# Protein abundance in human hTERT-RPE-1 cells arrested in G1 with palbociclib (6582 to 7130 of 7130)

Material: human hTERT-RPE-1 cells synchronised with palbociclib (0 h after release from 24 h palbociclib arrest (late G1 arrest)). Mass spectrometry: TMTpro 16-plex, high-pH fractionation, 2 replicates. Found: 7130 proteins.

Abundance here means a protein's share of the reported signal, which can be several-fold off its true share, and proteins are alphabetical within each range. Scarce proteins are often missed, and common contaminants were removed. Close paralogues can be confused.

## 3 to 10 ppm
  ABCC5
  ABHD13
  ABHD17B
  ABRACL
  ACAD10
  AFG1L
  AKR1C3
  ALDH3B1
  ALG10
  ALG13
  AMFR
  AP1G2
  ARAP2
  ARHGAP26
  ARMC7
  ARSD
  ASB3
  ATF6B
  ATG13
  ATP6V0A4
  ATP7A
  AXIN1
  BARD1
  BCL7A
  BEND3
  BICRA
  BLM
  BLOC1S5
  BLOC1S6
  BMPR2
  BOLA1
  BOLA3
  BRAF
  BTBD1
  BTBD9
  C12orf57
  C6orf132
  C9orf40
  CAB39L
  CAMK1D
  CAMKMT
  CCDC126
  CCDC14
  CCDC18
  CCNYL1
  CDC25B
  CDC25C
  CDC45
  CDC7
  CDK19
  CDK2AP1
  CENPQ
  CENPU
  CEP112
  CFAP410
  CFAP418
  CFH
  CHCHD2P9
  CHD5
  CHMP4C
  CHST12
  CIC
  CLTCL1
  CMTM7
  CNOT6L
  CNRIP1
  CNTNAP3
  COL6A1
  COLGALT2
  COX11
  COX14
  COX18
  CPAP
  CREB3L2
  CSNK1G3
  CTNNBIP1
  CTSH
  CUEDC1
  CUTC
  CYFIP2
  D2HGDH
  DALRD3
  DBNDD1
  DCAF16
  DCUN1D4
  DDR1
  DENND2A
  DEPDC7
  DERPC
  DGAT1
  DGKE
  DHRS3
  DHX35
  DHX40
  DNAJB9
  DNM3
  DOCK11
  DOCK2
  DPY19L4
  DROSHA
  DSTYK
  DTX3
  DVL2
  DVL3
  DYNC2I1
  EEF1AKMT1
  EFHC1
  EIF1B
  ELL2
  ENSEMBL:ENSBTAP00000018229 ((Bos taurus) 54 kDa protein)
  ENSEMBL:ENSBTAP00000031360 ((Bos taurus) 55 kDa protein)
  ENTPD4
  EPB41L4B
  EPB41L5
  EPC1
  ERICH1
  ETV6
  FAM219A
  FAM83D
  FAM89B
  FASTK
  FAT4
  FBXL6
  FBXO3
  FBXO5
  FBXW5
  FEM1B
  FGD1
  FGFR1
  FHIP2B
  FICD
  FIG4
  FIGNL1
  FIRRM
  FKRP
  FOXD4L6
  FUCA1
  FZD1
  GAB1
  GAN
  GAS2L3
  GATAD1
  GDPGP1
  GEMIN7
  GFER
  GFOD2
  GID4
  GLI3
  GLT8D2
  GMFG
  GNB4
  GNG11
  GPR107
  GPR180
  GPSM2
  GRK5
  GTPBP2
  GTPBP3
  GYS2
  HACD1
  HASPIN
  HAUS8
  HAX1
  HDAC4
  HDAC9
  HECTD4
  HINT3
  HLA-E
  HLA-G
  HMGXB4
  HSP90AA2P
  HSPA1L
  HTRA1
  HUS1
  ICMT
  IFFO1
  IFT52
  IGF1R
  IGSF8
  INO80B
  INSYN2B
  IQGAP2
  IQSEC2
  ITGBL1
  ITPR2
  JAK2
  JMJD4
  KAT2A
  KATNA1
  KCTD18
  KDM4A
  KDM6A
  KIF18A
  KLHDC8B
  KLHL26
  LDB1
  LGALS3
  LIN9
  LPIN2
  LRATD2
  LRP1B
  LRR1
  MAD2L2
  MAF1
  MAFG
  MAN2A2
  MAP3K7CL
  MAPK13
  MAPK8
  MARCHF6
  MARK4
  MAST2
  MASTL
  MBD4
  MBNL2
  MCL1
  MCOLN1
  MECOM
  MED19
  MED21
  MEGF6
  MEX3B
  MFGE8
  MFSD1
  MFSD5
  MIGA2
  MINDY2
  MRFAP1L1
  MRGBP
  MT-ND4
  MT1A
  MT1H
  MTERF3
  MVB12B
  MYH15
  MZT2A
  MZT2B
  NAA80
  NAAA
  NAALADL2
  NAB1
  NABP1
  NACA4P
  NACC2
  NADK
  NBDY
  NCBP2AS2
  NDEL1
  NDFIP1
  NDUFAF7
  NDUFV3
  NEDD9
  NEIL2
  NETO2
  NEURL4
  NFYB
  NIPA1
  NKAPD1
  NOMO3
  NOVA1
  NPDC1
  NR2F1
  NR2F2
  NR2F6
  NRAS
  NRXN3
  NTAN1
  NUDT4B
  NXT2
  OSBP2
  OXNAD1
  PABIR1
  PABPC3
  PALMD
  PAN3
  PARD6B
  PARP3
  PARS2
  PCBD2
  PCNX3
  PDCD2L
  PEDS1
  PFKFB2
  PFKFB3
  PHF1
  PIMREG
  PKIA
  PKIB
  PKN3
  PLCL2
  PLEKHA6
  PLEKHG2
  PLEKHN1
  POC5
  POLR3F
  POLR3H
  POT1
  POTEI
  PPP1R13B
  PPP2R5B
  PPT2
  PPTC7
  PRDM16
  PRKCH
  PRKD3
  PRR5L
  PTGR3
  PTPRD
  PTPRG
  PYROXD1
  Q1RMK2 ((Bos taurus) IGHM protein)
  R3HCC1L
  RAB11A
  RAB33B
  RAB38
  RAB3A
  RAB3IP
  RAB6D
  RAD1
  RANGRF
  RASSF1
  RBM23
  RBMXL1
  RCAN3
  RECK
  REL
  RELN
  RETREG1
  RFWD3
  RFX3
  RFXANK
  RGPD5
  RGS4
  RHOJ
  RIN2
  RIT1
  RMDN2
  RMND5B
  RND3
  RNF145
  RNF216
  RPIA
  RPL3L
  RPS29
  RPS6KB2
  RREB1
  RSPRY1
  RUNX2
  RUNX3
  RUSC1
  RXRA
  RYBP
  SASS6
  SATB2
  SBF2
  SCAPER
  SDF2L1
  SENP5
  SERINC5
  SESTD1
  SGO2
  SHB
  SHISA4
  SIK2
  SIRT3
  SIX4
  SIX6
  SKP2
  SLC11A2
  SLC20A2
  SLC25A25
  SLC30A5
  SLC31A1
  SLC35A2
  SLC35F2
  SLC39A11
  SLITRK5
  SMPD2
  SMUG1
  SMYD4
  SNTA1
  SNUPN
  SNX11
  SPA17
  SPATA33
  SPICE1
  SRSF2
  SRSF8
  ST3GAL6
  ST6GALNAC4
  STAP2
  STARD3
  STARD9
  STC1
  STIL
  SUMF1
  SUMO4
  SZT2
  TADA2A
  TAF2
  TAF8
  TAMM41
  TANC2
  TATDN3
  TBC1D12
  TBC1D22A
  TCAF2
  TEAD1
  TEAD3
  TFAP2A
  TFAP4
  TFPI
  TGS1
  THBS3
  TK2
  TLCD1
  TMEM101
  TMEM11
  TMEM14C
  TMEM160
  TMEM179B
  TMEM223
  TMEM231
  TMEM62
  TMUB1
  TNFAIP1
  TOPBP1
  TOR2A
  TRAF3
  TRAPPC2B
  TRDMT1
  TRIM41
  TRO
  TRPM7
  TSTD2
  TTC21B
  TTC28
  TTC33
  TUBB2B
  TUBB4A
  TUBGCP5
  TWNK
  TXNL4B
  UBE2L5
  UBE2W
  ULBP3
  ULK1
  UNG
  USF2
  USP3
  USP37
  UTP14C
  UXS1
  VEGFC
  VMA22
  VRK3
  VTI1A
  WDR76
  WEE1
  WNK3
  WNT5A
  XYLT1
  YEATS2
  ZBED1
  ZBTB20
  ZCCHC2
  ZDHHC20
  ZFP2
  ZFYVE9
  ZKSCAN8
  ZNF20
  ZNF319
  ZNF503
  ZNF593
  ZNF618
  ZNF703
  ZNF765
  ZNF806
  ZNRF2
  ZRANB1

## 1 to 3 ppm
  ADARB1
  AKR1C1
  ARHGAP42
  ATP1A2
  ATP9B
  CCND3
  CDC42BPG
  CDK8
  CILK1
  CPNE5
  CSNK1G2
  CUX2
  CYRIA
  CYTH1
  DGKH
  ENSEMBL:ENSBTAP00000025008 ((Bos taurus) hypothetical protein)
  FBXO17
  FRY
  GBP3
  GJC1
  HSP90AA4P
  HSP90AB3P
  KIF7
  MAFK
  MAP3K3
  MAT1A
  MT1B
  MTG2
  MYH11
  MYH3
  OPCML
  PDE8A
  PGAM2
  PGAM4
  PLEKHF1
  POTEKP
  PPP1R12B
  PRKY
  PYGM
  RAB3D
  RAB9B
  RAP2A
  RBM4B
  RC3H2
  SATB1
  SFN
  SIX3
  SLC4A10
  SLFN11
  SMURF1
  ST13P4
  TAF9
  TARS3
  TBC1D14
  TCEA3
  TUBB1
  UBTD2
  UCK1
  USF1

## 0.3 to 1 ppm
  AMOT
  GNB3
  NIN
  NOMO2
  PDE1B
  RAB11FIP1
  RPLP0P6
  SLITRK2
  TUBG2
  ZNF267